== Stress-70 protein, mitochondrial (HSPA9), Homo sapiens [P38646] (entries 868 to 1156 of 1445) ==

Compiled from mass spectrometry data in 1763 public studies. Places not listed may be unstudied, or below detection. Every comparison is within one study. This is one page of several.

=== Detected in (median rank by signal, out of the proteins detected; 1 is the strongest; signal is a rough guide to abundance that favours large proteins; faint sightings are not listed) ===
peritoneum: rank 170 of 320 (1 study)
spleen: rank 560 of 3200 (1 study)
stratum corneum: rank 590 of 3500 (1 study)
WM989-A6-G3 cells: rank 170 of 280 (1 study)
sperm: rank 510 of 2600 (9 studies, middle half 290 to 550)
medial ganglionic eminence: rank 280 of 760 (1 study)
dental pulp: rank 300 of 870 (1 study)
intervertebral disc: rank 380 of 1400 (1 study)
uterosacral ligament: rank 300 of 870 (1 study)
cerebellar white matter: rank 310 of 890 (1 study)
kidney stone: rank 210 of 400 (1 study)
mature scar: rank 400 of 1400 (1 study)
gingiva: rank 430 of 1400 (1 study)
gingival crevicular fluid (Homo sapiens with microbial community): rank 560 of 2500 (1 study)
femoral artery: rank 700 of 3600 (1 study)
hair shaft: rank 240 of 440 (1 study)
gastric tumor tissue immune cells: rank 480 of 1600 (1 study)
blood neutrophils: rank 720 of 3500 (10 studies, middle half 620 to 1000)
neutrophils: rank 680 of 3100 (4 studies, 190 to 920)
inner foreskin: rank 300 of 580 (1 study)
vestibular schwannoma: rank 300 of 530 (1 study)
intestine: rank 630 of 2400 (2 studies, 600 to 650)
SNU-475 cells: rank 420 of 1000 (1 study)
amnion: rank 600 of 2100 (1 study)
thrombus: rank 550 of 1800 (2 studies, 540 to 550)
peripheral nerve: rank 280 of 450 (1 study)
outer foreskin: rank 320 of 600 (1 study)
mural thrombus: rank 550 of 1700 (1 study)
dorsal subventricular zone: rank 370 of 770 (1 study)
striatum: rank 390 of 840 (1 study)
urine: rank 640 of 2300 (2 studies, 560 to 730)
nasal secretions: rank 500 of 1400 (1 study)
lateral ganglionic eminence: rank 380 of 770 (1 study)
skin dermal-epidermal junction: rank 420 of 920 (1 study)
subplate: rank 400 of 830 (1 study)
chorionic villus: rank 370 of 680 (1 study)
seminal vesicle: rank 610 of 1800 (1 study)
sural nerve: rank 440 of 920 (1 study)
sputum: rank 690 of 2200 (2 studies, 520 to 870)
abdominal aorta: rank 370 of 600 (1 study)
nucleus pulposus: rank 440 of 830 (1 study)
arterial media: rank 410 of 670 (1 study)
appendix: rank 720 of 2000 (1 study)
lens: rank 520 of 980 (1 study)
cartilage: rank 420 of 620 (1 study)
leukocytes: rank 510 of 880 (1 study)
uterine fluid: rank 860 of 2400 (1 study)
gastric tumor stroma: rank 690 of 1500 (1 study)
skull bone marrow: rank 1200 of 4300 (1 study)
dermal interstitial fluid: rank 640 of 1300 (1 study)
upper respiratory tract swabs (Homo sapiens with Severe acute respiratory syndrome coronavirus 2): rank 620 of 1200 (1 study)
saliva (microbial community with Homo sapiens): rank 640 of 1100 (1 study)
neural retina: rank 560 of 810 (1 study)
lymph node perfusate: rank 790 of 1500 (1 study)
tear fluid and conjunctival cells: rank 740 of 1100 (1 study)
outer annulus fibrosus: rank 880 of 1500 (1 study)
ocular surface: rank 910 of 1600 (1 study)
tear fluid: rank 1200 of 2800 (4 studies, 710 to 1700)
menstrual blood-derived mesenchymal stem cells: rank 860 of 1300 (1 study)
feces (microbial community with Homo sapiens): rank 1400 of 3000 (1 study)
surgical drain fluid: rank 1200 of 1700 (1 study)
blood: rank 2300 of 3400 (1 study)
mammary xenograft tumor (Homo sapiens with Mus musculus): rank 3700 of 8100 (1 study)

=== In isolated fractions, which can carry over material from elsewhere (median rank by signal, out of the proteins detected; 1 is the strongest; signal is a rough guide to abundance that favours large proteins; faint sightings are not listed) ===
HEK293 cells, mitochondria: rank 3 of 2900 (7 studies, 2 to 52)
PC-3 cells, membranes: rank 6 of 4600 (1 study)
SH-SY5Y cells, mitochondria: rank 6 of 3000 (1 study)
HepG2 cells, mitochondria: rank 5 of 1700 (1 study)
induced pluripotent stem cells, mitochondria-enriched membranes: rank 8 of 3300 (1 study)
HEK293T cells, mitochondria: rank 9 of 2800 (3 studies, 5 to 14)
K562 cells, mitochondria soluble fraction: rank 8 of 2200 (1 study)
U2OS cells, mitochondria: rank 9 of 2100 (1 study)
U2OS cells, mitochondria-enriched membranes: rank 13 of 3900 (1 study)
Huh7 cells, cytoplasm: rank 16 of 5700 (1 study)
U2OS cells, mitochondrial membranes: rank 13 of 3600 (1 study)
fibroblasts, mitochondria: rank 11 of 2300 (1 study)
K562 cells, NP-40-soluble fraction: rank 19 of 5400 (1 study)
T47D cells, mitochondria: rank 12 of 2100 (1 study)
MOLM-13 cells, mitochondria: rank 13 of 2100 (1 study)
K562 cells, mitochondria: rank 16 of 3100 (1 study)
HAP1 cells, mitochondria: rank 15 of 2700 (1 study)
K562 cells, lysosomes: rank 18 of 3700 (1 study)
HEK293 cells, soluble fraction: rank 20 of 4300 (1 study)
HEK293T cells, gel filtration complex fractions: rank 13 of 1500 (1 study)
MCF7 cells, membrane and organelle fraction: rank 15 of 1800 (1 study)
fibroblasts, organelles: rank 29 of 6700 (1 study)
MDA-MB-231 cells, membranes: rank 25 of 4300 (1 study)
K562 cells, lysosomal insoluble fraction: rank 24 of 3600 (1 study)
MIA PaCa-2 cells, soluble fraction: rank 18 of 2000 (1 study)
liver, mitochondria: rank 9 of 480 (1 study)
HEK293 cells, nucleoplasm: rank 26 of 3700 (2 studies, 22 to 30)
HEK293F cells, microsomes: rank 26 of 3500 (1 study)
fibroblasts, organelles (Homo sapiens with Murine respirovirus): rank 37 of 6700 (1 study)
glioblastoma cells, mitochondria-associated membranes: rank 40 of 7500 (1 study)
MDA-MB-231 cells, mitochondria: rank 24 of 2100 (1 study)
iPSC-derived cortical neurons, insoluble fraction: rank 30 of 3200 (1 study)
C-33 A cells, cytoplasm: rank 27 of 2300 (1 study)
LAPC-4 cells, extracellular vesicles: rank 43 of 5600 (1 study)
MCF-12F cells, mitochondria: rank 29 of 2100 (1 study)
HD-MB03 cells, nucleus: rank 30 of 2200 (1 study)
cerebral cortex, synaptoneurosomes: rank 48 of 5400 (1 study)
substantia nigra, synaptosomes: rank 22 of 1100 (1 study)
fibroblasts, nucleus: rank 57 of 6600 (1 study)
NCCIT cells, membranes: rank 42 of 3400 (1 study)
HCT116 cells, cytoplasm: rank 41 of 3000 (2 studies, 38 to 44)
K562 cells, mitochondria insoluble fraction: rank 39 of 2700 (1 study)
U2OS cells, SDS-insoluble fraction: rank 24 of 1000 (1 study)
HCT116 cells, mitochondria: rank 33 of 1900 (2 studies, 2 to 64)
fibroblasts, nucleus (Homo sapiens with Murine respirovirus): rank 64 of 6600 (1 study)
L363 cells, cell surface: rank 45 of 3000 (1 study)
MCF7 cells, nucleus: rank 26 of 980 (1 study)
apoptotic bodies, extracellular vesicles: rank 40 of 2200 (1 study)
kidney organoids, cellular fraction: rank 55 of 4100 (1 study)
NCI-H358 cells in decellularized lung scaffold, extracellular matrix extract (Homo sapiens with Rattus norvegicus): rank 47 of 3000 (1 study)
umbilical vein endothelial cells, mitochondria: rank 47 of 2900 (1 study)
HEK293T cells, mitoribosomes: rank 21 of 580 (1 study)
MCF-7 cells, extracellular vesicles: rank 32 of 1200 (2 studies, 18 to 45)
pancreatic cancer cell lines, cell surface: rank 56 of 3600 (1 study)
MIA PaCa-2 cells, membranes: rank 46 of 2300 (1 study)
trophectoderm stem cells, nanovesicles: rank 45 of 2100 (1 study)
adipocytes, mitochondria: rank 45 of 2000 (1 study)
SiHa cells, cytoplasm: rank 49 of 2200 (1 study)
fibroblasts, mitochondria-enriched membranes: rank 60 of 3100 (1 study)
liver, low-speed pellet: rank 67 of 3600 (1 study)
16HBE14o- cells, microvesicles: rank 69 of 3800 (1 study)
retinal pigment epithelium, mitochondria-enriched fraction: rank 72 of 4100 (1 study)
HEK293F cells, cytoplasm: rank 92 of 5700 (1 study)
HEK293T cells, lysosomes: rank 64 of 2700 (1 study)
HEK293 cells, exported nanoparticle-condensate complexes: rank 62 of 2500 (1 study)
HCT116 cells, membranes: rank 69 of 3100 (2 studies, 43 to 95)
H1299 cells, nuclear inclusions: rank 72 of 3300 (1 study)
KU812 cells, RNA-binding proteome: rank 51 of 1400 (1 study)
kidney tubulointerstitium, cellular fraction: rank 61 of 2000 (1 study)
SH-SY5Y cells, cell surface: rank 66 of 2300 (1 study)
glomerulus, cellular fraction: rank 66 of 2300 (1 study)
AMO-1 cells, cell surface: rank 71 of 2600 (3 studies, 35 to 110)
kidney organoids, extracellular matrix: rank 87 of 3500 (1 study)
umbilical vein endothelial cells, mitochondria (Homo sapiens with Acinetobacter baumannii): rank 74 of 2600 (1 study)
engineered vascular tissue, soluble extract: rank 130 of 8100 (1 study)
spinal cord, synaptoneurosomes: rank 110 of 5500 (1 study)
MEG-01 cells, secretome: rank 77 of 2300 (1 study)
BLaER1 cells, chromatin: rank 120 of 4800 (1 study)
BEAS-2B cells, cytoplasm: rank 100 of 3800 (1 study)
BV-173 cells, cell surface: rank 86 of 2500 (1 study)
metastatic melanoma tissue, extracellular vesicles: rank 130 of 6000 (1 study)
substantia nigra pars compacta, neuromelanin granules: rank 62 of 1200 (1 study)
pancreatic cancer cell lines, nucleus: rank 96 of 2800 (1 study)
iPSC-derived motor neurons, synaptosomes: rank 100 of 3300 (1 study)
Jurkat cells, extracellular vesicles: rank 120 of 4600 (1 study)
H9 embryonic stem cells, acid extractome: rank 20 of 110 (1 study)
KE-37 cells, centrosomes: rank 100 of 3000 (1 study)
gastric mucus, mucus: rank 60 of 970 (1 study)
foreskin fibroblasts, cytoplasm: rank 150 of 5900 (1 study)
RPMI 8226 cells, cell surface: rank 100 of 2900 (2 studies, 90 to 120)
angular gyrus, Sarkosyl-soluble fraction: rank 120 of 4000 (1 study)
SUP-B15 cells, cell surface: rank 94 of 2300 (1 study)
neuroblastoma xenograft, plasma membrane: rank 130 of 4300 (1 study)
ARH-77 cells, cell surface: rank 99 of 2500 (1 study)
ASC52telo cells, extracellular vesicles: rank 120 of 3700 (1 study)
prostate cancer cells, culture medium: rank 120 of 3600 (2 studies, 63 to 180)
RS4;11 cells, cell surface: rank 110 of 2600 (1 study)
IMR-90 cells, soluble fraction: rank 180 of 7100 (1 study)
HEK293 cells, polysome fractions 11-20: rank 100 of 2300 (1 study)
retina, lysis buffer extract: rank 140 of 4400 (1 study)
KM12L4a cells, culture medium: rank 110 of 2700 (1 study)
NCI-H358 tumoroids, extracellular matrix extract: rank 110 of 2500 (1 study)
Caco-2 cells, membranes: rank 110 of 2600 (1 study)
kidney tubulointerstitium, extracellular matrix-enriched fraction: rank 87 of 1500 (1 study)
IMR-90 cells, lysosomes: rank 81 of 1300 (1 study)
lung adenocarcinoma cell lines, membranes: rank 100 of 2200 (1 study)
Jurkat cells, nucleus: rank 99 of 1900 (1 study)
white matter, extracellular vesicles: rank 140 of 3500 (1 study)
engineered vascular tissue, ECM-enriched extract (guanidine): rank 210 of 7800 (1 study)
activated naive B cells, membranes: rank 40 of 290 (1 study)
breast, extracellular matrix: rank 55 of 540 (1 study)
MRC-5 cells, membranes: rank 70 of 870 (1 study)
brain, sarkosyl-insoluble fraction: rank 120 of 2500 (1 study)
EBV B lymphoblastoid cells, cell surface: rank 130 of 2700 (1 study)
lung cancer cell lines, culture medium: rank 160 of 4100 (1 study)
PC-3 cells, extracellular vesicles: rank 150 of 3600 (1 study)
HS-5 cells, culture medium: rank 110 of 1900 (1 study)
retina, RIPA buffer extract: rank 180 of 4600 (1 study)
pancreatic cancer cell lines, culture medium: rank 140 of 2900 (2 studies, 120 to 160)
angular gyrus, sarkosyl-insoluble fraction: rank 230 of 7500 (1 study)
DOK cells, migrasomes: rank 130 of 2300 (1 study)
endothelial cells, soluble fraction: rank 63 of 530 (1 study)
KBM-7 cells, chromatin: rank 160 of 3200 (1 study)
plasma cells, cell surface: rank 160 of 3500 (1 study)
HAP1 cells, nucleus: rank 140 of 2400 (1 study)
SEM cells, cell surface: rank 140 of 2400 (1 study)
myeloma plasma cells, cell surface: rank 130 of 2000 (1 study)
virions (Human betaherpesvirus 5 with Homo sapiens): rank 140 of 2300 (2 studies)
TOM-1 cells, cell surface: rank 140 of 2300 (1 study)
HCT116 cells, nucleus: rank 160 of 3100 (4 studies, 15 to 610)
liver, RIPA-insoluble fraction: rank 110 of 1600 (1 study)
BJ fibroblasts, protein aggregates: rank 110 of 1500 (1 study)
fetal cortex cerebroids, soluble ECM fraction: rank 160 of 2800 (1 study)
HEK293T cells, FUS droplets: rank 140 of 2400 (1 study)
brain microvascular endothelial cells, extracellular vesicles: rank 140 of 2200 (2 studies, 85 to 190)
MM.1S cells, cell surface: rank 160 of 2900 (1 study)
naive pluripotent stem cells, chromatin: rank 220 of 5600 (1 study)
HEK293 cells, polysome fractions 9-10: rank 160 of 2900 (1 study)
dermal fibroblasts, extracellular matrix: rank 110 of 1400 (1 study)
KG-1a cells, SMA-resistant membranes: rank 160 of 2700 (1 study)
frontal cortex, aggregate-depleted supernatant: rank 120 of 1500 (1 study)
SU-DHL-5 cells, chromatin: rank 180 of 3400 (1 study)
PLB-985 cells, extracellular vesicles: rank 120 of 1500 (1 study)
appendix, lysosome-enriched fraction: rank 150 of 2100 (1 study)
substantia nigra, neuromelanin granules: rank 140 of 1800 (1 study)
Caco-2 cells, culture medium: rank 150 of 2000 (1 study)
PLB-985 cells, extracellular vesicles (Homo sapiens with Aspergillus fumigatus): rank 130 of 1500 (1 study)
BEAS-2B cells, nucleus: rank 200 of 3600 (1 study)
cancer-associated fibroblasts, culture medium: rank 210 of 4100 (1 study)
virions (Zaire ebolavirus with Homo sapiens): rank 190 of 3300 (1 study)
THP-1 macrophages, culture medium: rank 100 of 970 (3 studies, 64 to 260)
glomerulus, extracellular matrix-enriched fraction: rank 110 of 1100 (1 study)
breast cancer bone metastatic cells, Dact1 condensates: rank 110 of 1100 (1 study)
REH cells, cell surface: rank 170 of 2300 (1 study)
amniotic epithelial cells, culture medium: rank 110 of 890 (1 study)
activated naive B cells, organelles: rank 79 of 470 (1 study)
cerebral cortex, microvessels: rank 280 of 6100 (1 study)
HIPEC cells, extracellular vesicles: rank 170 of 2200 (1 study)
HF-TERT fibroblasts, cell surface (Homo sapiens with human cytomegalovirus): rank 150 of 1700 (1 study)
fetal cortex cerebroids, cellular CHAPS-soluble fraction: rank 190 of 2700 (1 study)
brain microvascular endothelial cells, culture medium: rank 150 of 1700 (1 study)
HL-60 cells, nucleus: rank 140 of 1300 (1 study)
U937 cells, culture medium: rank 180 of 2100 (1 study)
K562 cells, SMA-resistant membranes: rank 100 of 710 (1 study)
H1299 cells, extracellular vesicles: rank 99 of 640 (1 study)
HPDE cells, culture medium: rank 180 of 2000 (1 study)
MDA-MB-231 cells, extracellular vesicles: rank 180 of 1900 (2 studies, 150 to 200)
omentum, extracellular matrix: rank 110 of 730 (1 study)
stomach, ultrafiltrate below 10 kDa: rank 170 of 1700 (1 study)
skeletal muscle, mitochondria-enriched fraction: rank 140 of 1100 (1 study)
amniotic mesenchymal stem cells, culture medium: rank 130 of 970 (1 study)
liver, RIPA-soluble fraction: rank 200 of 2200 (1 study)
colorectal cancer cell lines, culture medium: rank 270 of 4100 (1 study)
liver, microsomes: rank 260 of 3800 (1 study)
pancreatic cancer stem cells, culture medium: rank 160 of 1400 (1 study)
vascular smooth muscle cells, extracellular vesicles: rank 200 of 2300 (2 studies, 190 to 210)
bronchial epithelial cells, mucus: rank 270 of 4000 (1 study)
spinal cord, insoluble fraction: rank 110 of 690 (1 study)
HEK293F cells, nucleus: rank 310 of 5100 (1 study)
SH-SY5Y cells, extracellular neuromelanin-like granules: rank 190 of 1900 (1 study)
MDA-MB-231 cells, nucleus: rank 290 of 4600 (1 study)
LNCaP cells, extracellular vesicles: rank 270 of 3800 (1 study)
16HBE14o- cells, microvesicles (Homo sapiens with Mycobacteroides abscessus): rank 300 of 4500 (1 study)
BEL-1 cells, cell surface: rank 210 of 2300 (1 study)
H69AR cells, membranes: rank 130 of 830 (1 study)
N/TERT keratinocytes, cell surface: rank 240 of 2800 (1 study)
HL-60 cells, SMA-resistant membranes: rank 170 of 1400 (1 study)
hippocampus, lysis buffer extract: rank 300 of 4300 (1 study)
U2OS cells, nucleus: rank 260 of 3100 (1 study)
brain, total lysate: rank 150 of 1100 (1 study)
HNSCC cell lines, culture medium: rank 260 of 3000 (1 study)
hippocampus, RIPA buffer extract: rank 300 of 4200 (1 study)
pancreatic cancer cells, culture medium: rank 180 of 1300 (1 study)
RKO cells, culture medium: rank 230 of 2200 (1 study)
HEK293 cells, nucleus: rank 170 of 1200 (1 study)
RPE1 cells, chromatin: rank 340 of 4600 (1 study)
LN-18 cells, culture medium: rank 110 of 510 (1 study)
SK-N-BE(2)-C cells, plasma membrane: rank 350 of 4900 (1 study)
HEK293T cells, microsomes: rank 400 of 6400 (1 study)
HEK293T cells, culture medium: rank 200 of 1600 (1 study)
HUVEC, extracellular matrix deposit: rank 210 of 1700 (1 study)
MDA-MB-231 cells, culture medium: rank 250 of 2300 (4 studies, 110 to 380)
fibroblasts, cytosol: rank 410 of 6100 (1 study)
pancreatic ductal adenocarcinoma cells, secretome: rank 300 of 3100 (1 study)
IGR37 cells, insoluble secretome fraction: rank 110 of 420 (1 study)
cerebral cortex, synaptosomes: rank 160 of 840 (1 study)
iPSC-derived astrocytes, culture medium: rank 310 of 3100 (1 study)
fibroblasts, cytosol (Homo sapiens with Murine respirovirus): rank 430 of 5900 (1 study)
blood plasma, depleted of abundant proteins: rank 310 of 3100 (2 studies, 240 to 390)
brain white matter, myelin: rank 380 of 4600 (1 study)
nasal epithelial cells, mucus: rank 360 of 4000 (1 study)
H1703 cells, culture medium: rank 190 of 1100 (1 study)
cerebral cortex, insoluble fraction: rank 200 of 1200 (1 study)
HUVEC, culture medium: rank 330 of 3100 (1 study)
NALM-6 cells, SMA-resistant membranes: rank 140 of 580 (1 study)
MIA PaCa-2 cells, culture medium: rank 310 of 2600 (2 studies, 260 to 350)
primary NK cells, extracellular vesicles: rank 250 of 1700 (1 study)
OMM2.5 cells, extracellular vesicles: rank 240 of 1600 (1 study)
IMR-90 cells, insoluble fraction: rank 530 of 7300 (1 study)
trophectoderm stem cells, extracellular vesicles: rank 300 of 2300 (1 study)
trophectoderm stem cells, cell surface: rank 200 of 1000 (1 study)
SK-BR-3 cells, membranes: rank 310 of 2500 (1 study)
C91/PL cells, virions (Homo sapiens with Human T-lymphotropic virus 1): rank 290 of 2100 (1 study)
KOPN-8 cells, cell surface: rank 290 of 2100 (1 study)
16HBE14o- cells, extracellular vesicles: rank 220 of 1200 (1 study)
THP-1 macrophages, lipid droplets: rank 250 of 1600 (1 study)